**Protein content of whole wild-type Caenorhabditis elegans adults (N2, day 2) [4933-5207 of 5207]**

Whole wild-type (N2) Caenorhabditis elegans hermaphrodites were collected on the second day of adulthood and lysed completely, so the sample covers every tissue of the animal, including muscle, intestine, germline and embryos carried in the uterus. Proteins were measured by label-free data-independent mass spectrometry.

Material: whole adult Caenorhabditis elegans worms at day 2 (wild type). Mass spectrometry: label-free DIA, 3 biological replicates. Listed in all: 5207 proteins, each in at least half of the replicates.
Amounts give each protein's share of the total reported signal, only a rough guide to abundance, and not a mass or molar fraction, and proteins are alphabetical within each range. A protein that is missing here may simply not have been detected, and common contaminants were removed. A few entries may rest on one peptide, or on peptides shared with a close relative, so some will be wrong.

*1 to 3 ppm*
acl-8 (Phospholipid/glycerol acyltransferase domain-containing protein); adt-2 (A disintegrin and metalloproteinase with thrombospondin motifs adt-2); aex-6 (small monomeric GTPase); anmt-1 (Nicotinamide N-methyltransferase); anmt-2 (Nicotinamide N-methyltransferase); asah-1 (Acid ceramidase); atx-3 (Ataxin-3 homolog); B0261.6 (DUF4015 domain-containing protein); B0303.14 (Uncharacterized protein B0303.14); btf-1 (BTAF (TBP-associated factor) homolog).
C02B10.6 (Protein-tyrosine phosphatase); C13G5.2 (Uncharacterized protein C13G5.2); C25A1.1 (FAM192A/Fyv6 N-terminal domain-containing protein); C33G3.4 (Probable beta-mannosidase); C43G2.3 (Secreted protein); C47D12.2 (Dymeclin); C49C3.10 (Protein kinase domain-containing protein); C50B6.7 (Alpha-amylase); C50B8.6 (Uncharacterized protein); C53A5.17 (tRNA (guanine(37)-N(1))-methyltransferase).
calu-2 (EF-hand domain-containing protein); ccnk-1 (Cyclin-like domain-containing protein); cdc-6 (Cell division control protein); ced-3 (Cell death protein 3); ced-5 (CED-5); ceeh-2 (Epoxide hydrolase 2); CELE_E04F6.6 (Secreted protein); CELE_F14B8.5 (Protein kinase domain-containing protein); CELE_F17C8.3 (F-box domain-containing protein); CELE_F19C7.2 (Serine protease K12H4.7).
CELE_F22F4.5 (DUF4265 domain-containing protein); CELE_F23F1.6 (Cationic amino acid transporter C-terminal domain-containing protein); CELE_F33E11.2 (Mediator complex subunit 6); CELE_F33E11.3 (Protein phosphatase 1 regulatory subunit 21 N-terminal domain-containing protein); CELE_F36A2.2 (tRNA-dihydrouridine(16/17) synthase [NAD(P)(+)]); CELE_F40F9.3 (PDZ domain-containing protein); CELE_F41E6.5 (FMN hydroxy acid dehydrogenase domain-containing protein); CELE_F54E7.9 (N-terminal methionine N(alpha)-acetyltransferase NatE); CELE_F55C10.5 (Protein phosphatase 1 regulatory subunit 14B); CELE_F56B3.6 (Receptor expression-enhancing protein).
CELE_F56C11.3 (Sulfhydryl oxidase); CELE_F56C9.3 (Cation efflux protein cytoplasmic domain-containing protein); CELE_H14N18.4 (Gamma-glutamyltranspeptidase 1); CELE_K04A8.1 (Methyltransf_11 domain-containing protein); CELE_K04G2.9 (MARVEL domain-containing protein); CELE_K11D9.3 (Major facilitator superfamily (MFS) profile domain-containing protein); CELE_K11G12.6 (Lipase maturation factor); CELE_K12D12.5 (RNase H domain-containing protein); CELE_R02F11.3 (Cation efflux protein cytoplasmic domain-containing protein); CELE_R03A10.5 (CRAL-TRIO domain-containing protein).
CELE_R03G8.6 (Aminopeptidase); CELE_R105.1 (Secreted protein); CELE_R10E4.1 (BTB domain-containing protein); CELE_R144.11 (DUF5683 domain-containing protein); CELE_T07F12.2 (PA domain-containing protein); CELE_T10C6.6 (Major facilitator superfamily (MFS) profile domain-containing protein); CELE_T28H11.7 (BAR domain-containing protein); CELE_W04B5.5 (non-specific serine/threonine protein kinase); CELE_W04D2.4 (C2H2-type domain-containing protein); CELE_W07A12.8 (DapB_N domain-containing protein).
CELE_W08G11.3 (Trichohyalin); CELE_Y105E8B.9 (Beta-glucuronidase); CELE_Y25C1A.8 (Zinc finger Ran-binding domain-containing protein 2); CELE_Y39A1A.20 (Uncharacterized protein); CELE_Y41E3.8 (Glycine Rich Secreted Protein); CELE_Y48G8AL.7 (Origin recognition complex subunit 6); CELE_Y4C6B.1 (WH2 domain-containing protein); CELE_Y50D7A.3 (phosphorylase kinase); CELE_Y53C10A.6 (Uncharacterized protein); CELE_Y54E5B.2 (WD_REPEATS_REGION domain-containing protein).
CELE_Y54F10AM.11 (BTB domain-containing protein); CELE_Y57G11C.31 (Nucleotide-diphospho-sugar transferase domain-containing protein); CELE_Y59C2A.2 (Membralin); CELE_Y60A3A.19 (Protein YIPF); CELE_Y71F9B.13 (NADH dehydrogenase [ubiquinone] 1 beta subcomplex subunit 7); CELE_Y72A10A.1 (F-box domain-containing protein); CELE_ZK1055.6 (Protein F37C4.5); CELE_ZK287.1 (CRC domain-containing protein); clec-123 (C-type lectin domain-containing protein); clec-223 (C-type lectin domain-containing protein).
clec-4 (C-type LECtin); clec-5 (Deleted in malignant brain tumors 1 protein-like); clec-79 (C-type lectin domain-containing protein); clip-1 (CAP-Gly domain-containing linker protein 1 homolog); cmt-1 (Protein cmt-1); cpd-2 (Peptidase M14 carboxypeptidase A domain-containing protein); cst-1 (Serine/threonine-protein kinase cst-1); cwf-19L2 (CWF19-like protein 2 homolog); cyl-1 (Cyclin L homolog cyl-1); cyn-8 (Peptidyl-prolyl cis-trans isomerase 8).
ddp-1 (Mitochondrial import inner membrane translocase subunit Tim8); dlgr-1 (Protein kinase domain-containing protein); dve-1 (Homeobox protein dve-1); eaf-1 (Ell-associated factor Eaf); ect-2 (Protein ECT2); efa-6 (Exchange factor for Arf-6); epg-5 (Ectopic P granules protein 5); etfr-1 (LYR motif-containing protein 5); F10E9.5 (Uncharacterized protein F10E9.5); F35H12.5 (Uncharacterized protein F35H12.5).
F47D12.3 (Uncharacterized protein F47D12.3); F53B1.2 (Sphingomyelin synthase-related 1); fbxa-114 (F-box domain-containing protein); feh-1 (Protein Fe65 homolog); gfl-1 (YEATS domain-containing protein); gid-7 (CTLH domain-containing protein); gid-8 (CTLH domain-containing protein); gldr-2 (PAP-associated domain-containing protein); glt-3 (Putative sodium-dependent excitatory amino acid transporter glt-3); grk-2 (G protein-coupled receptor kinase 2).
gsp-3/gsp-4 (Serine/threonine-protein phosphatase PP1-gamma); gtf-2e1 (HTH TFE/IIEalpha-type domain-containing protein); hda-2 (Putative histone deacetylase 2); hlb-1 (Liprin-beta homolog); hus-1 (Checkpoint protein); ilkp-1 (PPM-type phosphatase domain-containing protein); inx-3 (Innexin-3); irg-1 (Protein irg-1); K02F3.12 (Putative ATP-dependent DNA helicase Q1); kpc-1 (Furin-like protease kpc-1).
lgc-32 (Neurotransmitter-gated ion-channel ligand-binding domain-containing protein); lin-15B (Protein lin-15B); lin-45 (Raf homolog serine/threonine-protein kinase); lon-3 (Cuticle collagen lon-3); lpr-4 (LiPocalin-Related protein); mes-3 (Polycomb protein mes-3); mfsd-10 (Major facilitator superfamily (MFS) profile domain-containing protein); mig-23 (Nucleoside-diphosphatase mig-23); moc-6 (Molybdopterin synthase sulfur carrier subunit); mog-7 (GCF C-terminal domain-containing protein).
mpz-1 (PDZ domain-containing protein); mtq-2 (Methyltransferase HEMK2); mut-7 (Exonuclease mut-7); nabp-1 (OB domain-containing protein); nhl-1 (RING finger protein nhl-1); nxnr-1 (protein-disulfide reductase); pad-2 (GDP-fucose protein O-fucosyltransferase 2); pes-23 (Major facilitator superfamily (MFS) profile domain-containing protein); pgs-1 (CDP-diacylglycerol--glycerol-3-phosphate 3-phosphatidyltransferase); phf-14 (PHD-type domain-containing protein).
phf-30 (PHD-type domain-containing protein); pigl-1 (N-acetylglucosaminylphosphatidylinositol deacetylase); pnc-1 (nicotinamidase); pole-1 (DNA polymerase epsilon catalytic subunit); pqn-48 (Prion-like-(Q/N-rich)-domain-bearing protein); prx-10 (Tryptophan--tRNA ligase, mitochondrial); prx-13 (Peroxisomal membrane protein PEX13); psr-1 (Bifunctional arginine demethylase and lysyl-hydroxylase psr-1); ptc-3 (Protein patched homolog 3); pvf-1 (Platelet-derived growth factor (PDGF) family profile domain-containing protein).
pxmp-4 (Peroxisomal membrane protein 4); rbg-1 (Rab3 GTPase-activating protein catalytic subunit); rbm-17 (Splicing factor 45); reps-1 (REPS (RalBP1-associated Eps domain-containing protein) homolog); rike-1 (RING-type domain-containing protein); rilp-1 (RILP-like protein 1); rom-1 (Rhomboid-related protein 1); rpb-9 (DNA-directed RNA polymerase II subunit rpb-9); sax-2 (MOR2-PAG1_N domain-containing protein); scp-1 (Sterol regulatory element-binding protein cleavage-activating protein).
sdhd-1 (Putative succinate dehydrogenase [ubiquinone] cytochrome b small subunit, mitochondrial); seld-1 (Probable selenide, water dikinase); set-3 (SET domain-containing protein 3); set-4 (Histone-lysine N-methyltransferase Suv4-20); shc-1 (SHC-transforming protein homolog 1); shc-3 (SH2 domain-containing protein); ska-1 (SKA complex subunit 1); skr-16 (Skp1-related protein); slc-36.1 (Amino acid transporter transmembrane domain-containing protein); smc-6 (Structural maintenance of chromosomes protein 6 homolog smc-6).
spe-11 (Spermatocyte protein spe-11); suds-3 (DUF2040 domain-containing protein); sulp-8 (Anion transporter SULP-8a); syp-6 (Thyroid receptor-interacting protein 11); T16H12.3 (Uncharacterized protein T16H12.3); T19C3.5 (Uncharacterized protein T19C3.5); tag-65 (CID domain-containing protein); tbc-2 (PH domain-containing protein); tin-13 (Mitochondrial import inner membrane translocase subunit tim-13); tin-9.2 (Mitochondrial import inner membrane translocase subunit Tim10B).
tra-3 (Calpain-5); try-1 (Peptidase S1 domain-containing protein); ttll-5 (Tubulin polyglutamylase ttll-5); ttm-5 (Putative sphingolipid delta(4)-desaturase/C4-monooxygenase); ttr-35 (Transthyretin-like family protein); ubc-6 (UBC core domain-containing protein); unc-40 (Netrin receptor unc-40); valv-1 (Cysteine-rich protein 1); vav-1 (Protein vav-1); vps-28 (Vacuolar protein sorting-associated protein 28 homolog).
wdr-5.3 (WD repeat-containing protein wdr-5.3); wht-2 (ABC transporter domain-containing protein); ZC373.5 (Probable methylthioribulose-1-phosphate dehydratase); ZK1098.2 (Uncharacterized protein ZK1098.2); ZK892.4 (CaiB/baiF CoA-transferase family protein ZK892.4).

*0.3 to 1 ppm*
aqp-4 (Aquaporin); bet-2 (Bromo domain-containing protein); bre-3 (Beta-1,4-mannosyltransferase bre-3); bud-13 (BUD13 homolog); C01G10.10 (Probable tRNA N6-adenosine threonylcarbamoyltransferase, mitochondrial); C02F12.5 (BPTI/Kunitz inhibitor domain-containing protein C02F12.5); C04B4.2 (EF-hand domain-containing protein); C06A6.2 (MADF domain-containing protein); C09D4.4 (DUF676 domain-containing protein); C26B9.1 (PH domain-containing protein); C44E12.1 (Peptidase M20 dimerisation domain-containing protein); ccch-3 (C3H1-type domain-containing protein); CELE_CTEL55X.1 (Androgen-induced gene 1 protein); CELE_DH11.2 (F-box domain-containing protein); CELE_F13B12.6 (SH2 domain-containing protein).
CELE_F16F9.4 (Alpha/beta hydrolase fold-3 domain-containing protein); CELE_F17C11.11 (Uncharacterized protein); CELE_F30A10.12 (Lipoprotein); CELE_F31E8.5 (DUF4091 domain-containing protein); CELE_F43H9.4 (Glycine N-acyltransferase-like protein); CELE_F56G4.6 (Rod_C domain-containing protein); CELE_F57C2.4 (Toxin); CELE_K05C4.7 (Armadillo repeat-containing protein 1); CELE_K09C4.5 (Major facilitator superfamily (MFS) profile domain-containing protein); CELE_R01H10.4 (Uncharacterized protein); CELE_R03H10.1 (F-box associated domain-containing protein); CELE_R13A5.10 (CMP/dCMP-type deaminase domain-containing protein); CELE_T03F1.11 (EF-hand domain-containing protein); CELE_T05E7.1 (BAAT_C domain-containing protein); CELE_W02D3.12 (Succinate dehydrogenase assembly factor 4, mitochondrial).
CELE_Y32F6A.4 (Amino acid transporter transmembrane domain-containing protein); CELE_Y48G1C.12 (Anaphase-promoting complex subunit 10); CELE_Y54G11A.9 (FeS cluster biogenesis domain-containing protein); CELE_Y75B8A.8 (ARC105/Med15 mediator subunit C-terminal domain-containing protein); cest-9.2 (Carboxylic ester hydrolase); chtb-1 (Chitin binding domain (ChtBD2) containing chtb-1); coa-4 (Cytochrome Oxidase Assembly subunits); col-42 (Nematode cuticle collagen N-terminal domain-containing protein); cyp-33c9 (CYtochrome P450 family); daf-8 (Smad protein daf-8); dap-1 (Mammalian cell Death Associated Protein related); dgk-2 (Diacylglycerol kinase); dhhc-6 (Palmitoyltransferase); drp-1/nhr-86/nhr-213/… (Dynamin-1-like protein drp-1); ech-1.1 (Trifunctional enzyme subunit alpha, mitochondrial).
eri-12 (Enhanced RNAI (RNA interference)); F19C6.2 (Uncharacterized protein F19C6.2); famp-1 (ILEI/PANDER domain-containing protein); fhod-1 (Formin HOmology Domain); gei-17 (E3 SUMO-protein ligase gei-17); gfrl-1 (GDNF/GAS1 domain-containing protein); gtf-2A2 (Transcription initiation factor IIA subunit 2); hpr-17 (Homolog of S. Pombe Rad); ints-6 (VWFA domain-containing protein); ire-1 (Serine/threonine-protein kinase/endoribonuclease ire-1); met-1 (Histone-lysine N-methyltransferase); moa-1 (WSN domain-containing protein); mus-101 (BRCT domain-containing protein); nstp-10 (GDP-fucose transporter); osm-7 (Uncharacterized protein).
paqr-2 (Adiponectin receptor protein); piit-1 (BPTI/Kunitz inhibitor domain-containing protein); saeg-1 (Suppressor of activated egl-4 protein 1); sas-7 (Spindle assembly abnormal protein 7); scc-1 (Sister chromatid cohesion protein 1); scpr-1 (S phase cyclin A-associated protein in the endoplasmic reticulum N-terminal domain-containing protein); snb-2 (V-SNARE coiled-coil homology domain-containing protein); taf-1 (Transcription initiation factor TFIID subunit 1); toe-2 (Target of ERK kinase mpk-1); trpp-12 (TRansport Protein Particle); ttr-36 (Transthyretin-like family protein); wdr-37 (WD repeat-containing protein 37); Y18D10A.3 (NAD(P)H-hydrate epimerase); ZK1058.3 (Probable galactose-1-phosphate uridylyltransferase).

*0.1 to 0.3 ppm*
CELE_F45G2.7 (COMM domain-containing protein); CELE_F53C11.1 (CUB-like domain-containing protein); CELE_Y76B12C.6 (TPR_REGION domain-containing protein); gck-2 (Mitogen-activated protein kinase kinase kinase kinase); nurf-1 (Nucleosome-remodeling factor subunit NURF301-like); rnf-145 (RING finger protein 145 homolog).